Extracellular vesicles isolated by ultracentrifugation from human ovarian cancer ascites (rows 1–245 of 2947)

Cell-free ascites from patients with high-grade serous ovarian carcinoma was spun at high speed to pellet extracellular vesicles. The resuspended pellet was then layered onto a sucrose cushion and spun again, and vesicles were collected at the interface to separate them from free protein. Extracellular vesicles carry membrane and cytoplasmic proteins from the cells that release them. A few samples came from benign control fluids.

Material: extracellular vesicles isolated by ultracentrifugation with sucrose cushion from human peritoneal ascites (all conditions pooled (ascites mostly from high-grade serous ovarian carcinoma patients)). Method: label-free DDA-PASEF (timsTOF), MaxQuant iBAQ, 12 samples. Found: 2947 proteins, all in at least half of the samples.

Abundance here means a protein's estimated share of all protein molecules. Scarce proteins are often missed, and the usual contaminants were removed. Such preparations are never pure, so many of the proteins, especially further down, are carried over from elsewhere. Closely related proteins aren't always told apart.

rank	gene name	protein name	abundance (ppm)	found in	annotated in
1	IGKC	Immunoglobulin kappa constant	87000	12/12	secreted and cell membrane
2	ALB	Albumin	71000	12/12	secreted
3	IGHG1	Immunoglobulin heavy constant gamma 1	47000	12/12	secreted and cell membrane
4	HBA1	Hemoglobin subunit alpha	36000	12/12	
5	HBB	Hemoglobin subunit beta	34000	12/12	
6	IGHM	Immunoglobulin heavy constant mu	34000	12/12	secreted and cell membrane
7	FGB	Fibrinogen beta chain	26000	12/12	secreted
8	FGG	Fibrinogen gamma chain	21000	12/12	secreted
9	ACTG1	Actin, cytoplasmic 2	20000	12/12	cytoplasm and cytoskeleton
10	ANXA2/ANXA2P2	Annexin A2	18000	12/12	secreted and extracellular space
11	HP	Haptoglobin	17000	12/12	secreted
12	SERPINA1	Alpha-1-antitrypsin	13000	12/12	secreted and endoplasmic reticulum
13	IGHA1	Immunoglobulin heavy constant alpha 1	12000	12/12	secreted and cell membrane
14	IGHG2	Immunoglobulin heavy constant gamma 2	12000	12/12	secreted and cell membrane
15	A2M	Alpha-2-macroglobulin	11000	12/12	secreted
16	IGLL5/IGLC1	Immunoglobulin lambda-like polypeptide 5	11000	12/12	secreted
17	IGLC2	Immunoglobulin lambda constant 2	11000	12/12	secreted and cell membrane
18	FGA	Fibrinogen alpha chain	9400	12/12	secreted
19	GAPDH	Glyceraldehyde-3-phosphate dehydrogenase	8800	12/12	cytoplasm and cytosol
20	IGHG3	Immunoglobulin heavy constant gamma 3	8600	12/12	secreted and cell membrane
21	S100A10	Protein S100-A10	7300	12/12	
22	TF	Serotransferrin	7000	12/12	secreted
23	ANXA1	Annexin A1	6600	12/12	nucleus and cytoplasm
24	FTL	Ferritin light chain	5300	12/12	cytoplasmic vesicle and autophagosome
25	ORM1	Alpha-1-acid glycoprotein 1	5300	12/12	secreted
26	APOA1	Apolipoprotein A-I	5000	12/12	secreted
27	ANXA5	Annexin A5	4800	12/12	
28	EZR	Ezrin	4600	12/12	apical cell membrane and cell projection
29	CD9	CD9 antigen	4300	12/12	cell membrane and membrane
30	H4C1	Histone H4	4200	12/12	nucleus and chromosome
31	SLC4A1	Band 3 anion transport protein	4200	12/12	cell membrane and basolateral cell membrane
32	S100A9	Protein S100-A9	4100	12/12	secreted and cytoplasm
33	HLA-A	HLA class I histocompatibility antigen, A alpha chain	4100	12/12	cell membrane and endoplasmic reticulum
34	FN1	Fibronectin	4000	12/12	secreted and extracellular space
35	GNAI2	Guanine nucleotide-binding protein G(i) subunit alpha-2	3900	12/12	cytoplasm and cytoskeleton
36	S100A11	Protein S100-A11	3900	12/12	cytoplasm and nucleus
37	C4BPA	C4b-binding protein alpha chain	3800	12/12	secreted
38	C3	Complement C3	3800	12/12	secreted and cell surface
39	YWHAZ	14-3-3 protein zeta/delta	3700	12/12	cytoplasm and melanosome
40	GNB2	Guanine nucleotide-binding protein G(I)/G(S)/G(T) subunit beta-2	3500	12/12	cytoplasm and perinuclear region
41	AQP1	Aquaporin-1	3500	12/12	cell membrane
42	H2AC11/H2AC14/H2AJ/…	Histone H2A type 1	3400	12/12	nucleus and chromosome
43	CDC42	Cell division control protein 42 homolog	3400	12/12	cell membrane and cytoplasm
44	B2M	Beta-2-microglobulin	3300	12/12	secreted and cell surface
45	IFITM3	Interferon-induced transmembrane protein 3	3200	12/12	cell membrane and late endosome membrane
46	APOA2	Apolipoprotein A-II	3100	12/12	secreted
47	HPX	Hemopexin	3000	12/12	secreted
48	C4B	Complement C4-B	2800	12/12	secreted and synapse
49	CLIC4	Chloride intracellular channel protein 4	2800	12/12	cytoplasm and cytoskeleton
50	TMSB4X	Thymosin beta-4	2700	12/12	cytoplasm and cytoskeleton
51	IGHG4	Immunoglobulin heavy constant gamma 4	2700	12/12	secreted and cell membrane
52	LGALS3BP	Galectin-3-binding protein	2700	12/12	secreted and extracellular space
53	CD59	CD59 glycoprotein	2700	12/12	cell membrane and secreted
54	GNB1	Guanine nucleotide-binding protein G(I)/G(S)/G(T) subunit beta-1	2600	12/12	
55	LGALS1	Galectin-1	2500	12/12	secreted and extracellular space
56	CALM3/CALM2/CALM1	Calmodulin-3	2400	12/12	cytoplasm and cytoskeleton
57	CP	Ceruloplasmin	2300	12/12	secreted
58	CFL1	Cofilin-1	2300	12/12	nucleus and cytoplasm
59	S100A6	Protein S100-A6	2200	12/12	nucleus and cytoplasm
60	APOH	Beta-2-glycoprotein 1	2200	12/12	secreted
61	SLC2A1	Solute carrier family 2, facilitated glucose transporter member 1	2200	12/12	cell membrane and melanosome
62	S100A8	Protein S100-A8	2200	12/12	secreted and cytoplasm
63	FTH1	Ferritin heavy chain	2100	12/12	cytoplasm and lysosome
64	ARF1/ARF3	ADP-ribosylation factor 1	2100	12/12	Golgi and synapse
65	MSN	Moesin	2100	12/12	cell membrane and cytoplasm
66	IGLV2-11	Immunoglobulin lambda variable 2-11	2000	11/12	secreted and cell membrane
67	IGKV4-1	Immunoglobulin kappa variable 4-1	2000	12/12	secreted and cell membrane
68	ANXA6	Annexin A6	2000	12/12	cytoplasm and melanosome
69	YWHAE	14-3-3 protein epsilon	2000	12/12	nucleus and cytoplasm
70	TPI1	Triosephosphate isomerase	1900	12/12	cytoplasm
71	ENO1	Alpha-enolase	1900	12/12	cytoplasm and cell membrane
72	GSTP1	Glutathione S-transferase P	1900	12/12	cytoplasm and mitochondrion
73	IGHV3OR16-9		1900	11/12	
74	TUBB4B	Tubulin beta-4B chain	1800	12/12	cytoplasm and cytoskeleton
75	THY1	Thy-1 membrane glycoprotein	1800	12/12	cell membrane
76	STOM	Stomatin	1700	12/12	cell membrane and cytoplasm
77	ANXA4	Annexin A4	1700	12/12	zymogen granule membrane
78	HLA-B	HLA class I histocompatibility antigen, B alpha chain	1700	12/12	cell membrane and endoplasmic reticulum
79	APOC1	Apolipoprotein C-I	1700	12/12	secreted
80	MARCKS	Myristoylated alanine-rich C-kinase substrate	1700	12/12	cell membrane and cytoplasm
81	F2	Prothrombin	1700	12/12	secreted and extracellular space
82	SERPINA3	Alpha-1-antichymotrypsin	1700	12/12	secreted
83	CALR	Calreticulin	1700	12/12	endoplasmic reticulum and cytoplasm
84	PLG	Plasminogen	1700	12/12	secreted
85	IGLV1-51	Immunoglobulin lambda variable 1-51	1700	10/12	secreted and cell membrane
86	C1QB	Complement C1q subcomponent subunit B	1600	12/12	secreted and cell surface
87	RAP1B/RAP1BL	Ras-related protein Rap-1b	1600	12/12	cell membrane and cytoplasm
88	GNG12	Guanine nucleotide-binding protein G(I)/G(S)/G(O) subunit gamma-12	1600	12/12	cell membrane
89	VTN	Vitronectin	1600	12/12	secreted and extracellular space
90	H3C15	Histone H3.2	1600	12/12	nucleus and chromosome
91	SERPINH1	Serpin H1	1600	12/12	endoplasmic reticulum
92	RPS27A/UBC/UBB/…	Ubiquitin-ribosomal protein eS31 fusion protein	1600	12/12	cytoplasm and nucleus
93	SLC39A8	Metal cation symporter ZIP8	1500	12/12	cell membrane and lysosome
94	JCHAIN	Immunoglobulin J chain	1500	12/12	secreted
95	HLA-C	HLA class I histocompatibility antigen, C alpha chain	1500	12/12	cell membrane and endoplasmic reticulum
96	TUBA1B	Tubulin alpha-1B chain	1500	12/12	cytoplasm and cytoskeleton
97	PKM	Pyruvate kinase PKM	1500	12/12	cytoplasm and nucleus
98	BASP1	Brain acid soluble protein 1	1400	12/12	cell membrane and cell projection
99	TMED10	Transmembrane emp24 domain-containing protein 10	1400	12/12	endoplasmic reticulum and Golgi
100	H2BC9/H2BC15/H2BC4/…	Histone H2B type 1-H	1400	12/12	nucleus and chromosome
101	TMED2	Transmembrane emp24 domain-containing protein 2	1400	12/12	cytoplasmic vesicle membrane and cytoplasmic vesicle
102	GYPA	Glycophorin-A	1400	12/12	cell membrane
103	RHOA	Transforming protein RhoA	1400	12/12	cell membrane and cytoplasm
104	EEF1A1/EEF1A1P5	Elongation factor 1-alpha 1	1400	12/12	cytoplasm and nucleus
105	CD5L	CD5 antigen-like	1300	12/12	secreted and cytoplasm
106	CAV1	Caveolin-1	1300	12/12	Golgi and cell membrane
107	BSG	Basigin	1300	12/12	melanosome and cell membrane
108	PPIA	Peptidyl-prolyl cis-trans isomerase A	1300	12/12	cytoplasm and secreted
109	MVP	Major vault protein	1300	12/12	cytoplasm and nucleus
110	ANXA11	Annexin A11	1300	12/12	cytoplasm and melanosome
111	LDHA	L-lactate dehydrogenase A chain	1300	12/12	cytoplasm
112	CD81	CD81 antigen	1300	12/12	cell membrane and basolateral cell membrane
113	FCER1G	High affinity immunoglobulin epsilon receptor subunit gamma	1300	11/12	cell membrane
114	HLA-DRA	HLA class II histocompatibility antigen, DR alpha chain	1300	12/12	cell membrane and endoplasmic reticulum
115	PTGIS	Prostacyclin synthase	1200	12/12	endoplasmic reticulum
116	GC	Vitamin D-binding protein	1200	12/12	secreted
117	CLU	Clusterin	1200	12/12	secreted and cytoplasm
118	ALDOA	Fructose-bisphosphate aldolase A	1200	12/12	cytoplasm and myofibril
119	CA12	Carbonic anhydrase 12	1200	12/12	membrane and cell membrane
120	PRDX6	Peroxiredoxin-6	1200	12/12	cytoplasm and lysosome
121	MFGE8	Lactadherin	1200	12/12	membrane and secreted
122	PDIA3	Protein disulfide-isomerase A3	1200	12/12	endoplasmic reticulum and melanosome
123	IGHV4-38-2	Immunoglobulin heavy variable 4-38-2	1100	10/12	secreted and cell membrane
124	IGKV3-20	Immunoglobulin kappa variable 3-20	1100	12/12	secreted and cell membrane
125	C1QA	Complement C1q subcomponent subunit A	1100	12/12	secreted and cell surface
126	PFN1	Profilin-1	1100	12/12	cytoplasm and cytoskeleton
127	PLSCR1	Phospholipid scramblase 1	1100	12/12	cell membrane and nucleus
128	SERPINC1	Antithrombin-III	1100	12/12	secreted and extracellular space
129	HRG	Histidine-rich glycoprotein	1100	12/12	secreted
130	RAC1/RAC3	Ras-related C3 botulinum toxin substrate 1	1100	12/12	cell membrane and melanosome
131	LMAN1	Protein ERGIC-53	1100	12/12	endoplasmic reticulum and Golgi
132	GDI2	Rab GDP dissociation inhibitor beta	1000	12/12	cytoplasm and membrane
133	CANX	Calnexin	1000	12/12	endoplasmic reticulum and mitochondrion
134	CD14	Monocyte differentiation antigen CD14	1000	12/12	cell membrane and secreted
135	ACTB	Actin, cytoplasmic 1	1000	12/12	cytoplasm and cytoskeleton
136	IGHV3-30-3	Immunoglobulin heavy variable 3-30-3	1000	11/12	secreted and cell membrane
137	ORM2	Alpha-1-acid glycoprotein 2	1000	12/12	secreted
138	ATP1A1	Sodium/potassium-transporting ATPase subunit alpha-1	1000	12/12	cell membrane and basolateral cell membrane
139	IGLV3-10	Immunoglobulin lambda variable 3-10	990	11/12	secreted and cell membrane
140	HSPA5	Endoplasmic reticulum chaperone BiP	990	12/12	endoplasmic reticulum and melanosome
141	C1QC	Complement C1q subcomponent subunit C	990	12/12	secreted and cell surface
142	C9	Complement component C9	980	12/12	secreted and target cell membrane
143	IGKV2D-29/IGKV2-29	Immunoglobulin kappa variable 2D-29	960	11/12	secreted and cell membrane
144	YWHAB	14-3-3 protein beta/alpha	960	12/12	cytoplasm and melanosome
145	PGK1	Phosphoglycerate kinase 1	950	12/12	cytoplasm and cytosol
146	SERPINF2	Alpha-2-antiplasmin	950	12/12	secreted
147	ALDH3A2	Aldehyde dehydrogenase family 3 member A2	940	12/12	microsome membrane and endoplasmic reticulum
148	HSPA8	Heat shock cognate 71 kDa protein	930	12/12	cytoplasm and melanosome
149	P4HB	Protein disulfide-isomerase	930	12/12	endoplasmic reticulum and melanosome
150	A1BG	Alpha-1B-glycoprotein	910	12/12	secreted
151	MYL6	Myosin light polypeptide 6	900	12/12	
152	C8G	Complement component C8 gamma chain	900	12/12	secreted and target cell membrane
153	CLIC1	Chloride intracellular channel protein 1	890	12/12	nucleus and cytoplasm
154	CYBB	NADPH oxidase 2	890	12/12	cell membrane
155	PGAM1	Phosphoglycerate mutase 1	870	12/12	
156	HPR	Haptoglobin-related protein	860	12/12	secreted
157	ITIH4	Inter-alpha-trypsin inhibitor heavy chain H4	840	12/12	secreted
158	TAGLN2	Transgelin-2	840	12/12	
159	HSP90B1	Endoplasmin	830	12/12	endoplasmic reticulum and sarcoplasmic reticulum lumen
160	HSP90AA1	Heat shock protein HSP 90-alpha	820	12/12	nucleus and cytoplasm
161	ANPEP	Aminopeptidase N	800	12/12	cell membrane
162	ACTN4	Alpha-actinin-4	800	12/12	nucleus and cytoplasm
163	GSN	Gelsolin	800	12/12	cytoplasm and cytoskeleton
164	BST2	Bone marrow stromal antigen 2	770	12/12	Golgi and cell membrane
165	LDHB	L-lactate dehydrogenase B chain	770	12/12	cytoplasm and mitochondrion
166	SURF4	Surfeit locus protein 4	770	12/12	endoplasmic reticulum and Golgi
167	SDCBP	Syntenin-1	750	12/12	cell junction and focal adhesion
168	HBD	Hemoglobin subunit delta	740	12/12	
169	PPIB	Peptidyl-prolyl cis-trans isomerase B	730	12/12	virion and endoplasmic reticulum
170	SERPING1	Plasma protease C1 inhibitor	730	12/12	secreted
171	MYADM	Myeloid-associated differentiation marker	720	12/12	membrane
172	LBP	Lipopolysaccharide-binding protein	710	12/12	secreted and cytoplasmic granule membrane
173	BCAP31	B-cell receptor-associated protein 31	710	12/12	endoplasmic reticulum
174	YWHAQ	14-3-3 protein theta	710	12/12	cytoplasm
175	ATP2B4	Plasma membrane calcium-transporting ATPase 4	700	12/12	cell membrane and cell projection
176	TMED7	Transmembrane emp24 domain-containing protein 7	700	12/12	endoplasmic reticulum and Golgi
177	GPRC5A	Retinoic acid-induced protein 3	690	12/12	cell membrane and cytoplasmic vesicle membrane
178	NHERF1	Na(+)/H(+) exchange regulatory cofactor NHE-RF1	660	12/12	cytoplasm and apical cell membrane
179	ANXA3	Annexin A3	660	12/12	
180	RALB	Ras-related protein Ral-B	650	12/12	cell membrane and midbody
181	ICAM1	Intercellular adhesion molecule 1	650	12/12	membrane
182	CYB5R3	NADH-cytochrome b5 reductase 3	650	12/12	endoplasmic reticulum and mitochondrion
183	FCN3	Ficolin-3	650	12/12	secreted
184	CLDN1	Claudin-1	640	11/12	cell junction and tight junction
185	APOE	Apolipoprotein E	640	12/12	secreted and extracellular space
186	GNG5	Guanine nucleotide-binding protein G(I)/G(S)/G(O) subunit gamma-5	640	12/12	cell membrane
187	TTR	Transthyretin	640	12/12	secreted and cytoplasm
188	AHSG	Alpha-2-HS-glycoprotein	640	12/12	secreted
189	MIF	Macrophage migration inhibitory factor	630	8/12	secreted and cytoplasm
190	PODXL	Podocalyxin	630	12/12	apical cell membrane and cell projection
191	RPN1	Dolichyl-diphosphooligosaccharide--protein glycosyltransferase subunit 1	630	12/12	endoplasmic reticulum and melanosome
192	PRDX1	Peroxiredoxin-1	630	12/12	cytoplasm and melanosome
193	PLS3	Plastin-3	620	12/12	cytoplasm
194	CDK3	Cyclin-dependent kinase 3	620	8/12	
195	PGRMC1	Membrane-associated progesterone receptor component 1	610	12/12	microsome membrane and smooth endoplasmic reticulum membrane
196	HSPA1A/HSPA1B	Heat shock 70 kDa protein 1A	610	12/12	cytoplasm and nucleus
197	S100A16	Protein S100-A16	610	12/12	nucleus and nucleolus
198	SLC16A1	Monocarboxylate transporter 1	600	12/12	cell membrane and basolateral cell membrane
199	C4BPB	C4b-binding protein beta chain	600	12/12	secreted
200	ARL6IP5	PRA1 family protein 3	600	12/12	endoplasmic reticulum and cell membrane
201	LMAN2	Vesicular integral-membrane protein VIP36	600	12/12	endoplasmic reticulum and Golgi
202	S100A4	Protein S100-A4	590	11/12	secreted and nucleus
203	NME2/NME2P1	Nucleoside diphosphate kinase B	590	12/12	cytoplasm and cell projection
204	CFB	Complement factor B	570	12/12	secreted and cell surface
205	HSPB1	Heat shock protein beta-1	550	12/12	cytoplasm and nucleus
206	GPI	Glucose-6-phosphate isomerase	550	12/12	cytoplasm and secreted
207	CFH	Complement factor H	550	12/12	secreted
208	PEBP1	Phosphatidylethanolamine-binding protein 1	550	12/12	cytoplasm
209	RPN2	Dolichyl-diphosphooligosaccharide--protein glycosyltransferase subunit 2	550	12/12	endoplasmic reticulum
210	IGKV1-5	Immunoglobulin kappa variable 1-5	550	11/12	secreted and cell membrane
211	PTPRC	Receptor-type tyrosine-protein phosphatase C	540	12/12	cell membrane and membrane raft
212	PROS1	Vitamin K-dependent protein S	540	12/12	secreted
213	PDCD6	Programmed cell death protein 6	530	12/12	endoplasmic reticulum and cytoplasmic vesicle
214	YWHAG	14-3-3 protein gamma	530	12/12	cytoplasm and cytosol
215	DNAJC5	DnaJ homolog subfamily C member 5	530	12/12	cytoplasm and cytosol
216	IGLV3-9	Immunoglobulin lambda variable 3-9	530	10/12	secreted and cell membrane
217	ERP44	Endoplasmic reticulum resident protein 44	520	12/12	endoplasmic reticulum
218	FKBP1A	Peptidyl-prolyl cis-trans isomerase FKBP1A	520	12/12	cytoplasm and cytosol
219	EPCAM	Epithelial cell adhesion molecule	520	12/12	lateral cell membrane and cell junction
220	IGLV4-69	Immunoglobulin lambda variable 4-69	520	11/12	secreted and cell membrane
221	RPL7	Large ribosomal subunit protein uL30	510	12/12	cytoplasm
222	IGHV3-9	Immunoglobulin heavy variable 3-9	510	12/12	secreted and cell membrane
223	HSP90AB1	Heat shock protein HSP 90-beta	500	12/12	cytoplasm and melanosome
224	CA1	Carbonic anhydrase 1	500	12/12	cytoplasm
225	CAPZA1	F-actin-capping protein subunit alpha-1	500	12/12	cytoplasm and cytoskeleton
226	NDRG1	Protein NDRG1	500	12/12	cytoplasm and cytosol
227	IGHV5-51	Immunoglobulin heavy variable 5-51	500	7/12	secreted and cell membrane
228	CLTC	Clathrin heavy chain 1	490	12/12	cytoplasmic vesicle membrane and membrane
229	KDELR1	ER lumen protein-retaining receptor 1	490	12/12	Golgi and cytoplasmic vesicle
230	CYBA	Cytochrome b-245 light chain	490	11/12	cell membrane
231	C1R	Complement C1r subcomponent	490	12/12	secreted and cell surface
232	ACTR3	Actin-related protein 3	490	12/12	cytoplasm and cytoskeleton
233	ANXA7	Annexin A7	480	12/12	
234	SAA4	Serum amyloid A-4 protein	480	12/12	secreted
235	CRIP1	Cysteine-rich protein 1	480	11/12	
236	IGLV3-16	Immunoglobulin lambda variable 3-16	470	11/12	secreted and cell membrane
237	GOLT1B	Vesicle transport protein GOT1B	470	12/12	Golgi
238	TGM2	Protein-glutamine gamma-glutamyltransferase 2	470	12/12	cytoplasm and cytosol
239	NPTN	Neuroplastin	450	12/12	cell membrane and postsynaptic density
240	C8B	Complement component C8 beta chain	450	12/12	secreted and target cell membrane
241	IGLV1-47	Immunoglobulin lambda variable 1-47	450	10/12	secreted and cell membrane
242	VCP	Transitional endoplasmic reticulum ATPase	450	12/12	cytoplasm and cytosol
243	RER1	Protein RER1	450	12/12	Golgi
244	SSR4	Translocon-associated protein subunit delta	450	12/12	endoplasmic reticulum
245	CKAP4	Cytoskeleton-associated protein 4	440	12/12	endoplasmic reticulum and cell membrane

The classic vesicle marker CD9 is found together with annexins, ezrin, CDC42, G-protein subunits and the MHC class I components HLA-A and beta-2-microglobulin. Plasma proteins such as immunoglobulins, albumin and fibrinogen still co-isolate. Hemoglobin, band 3 and aquaporin-1 reflect vesicles or membranes from red blood cells.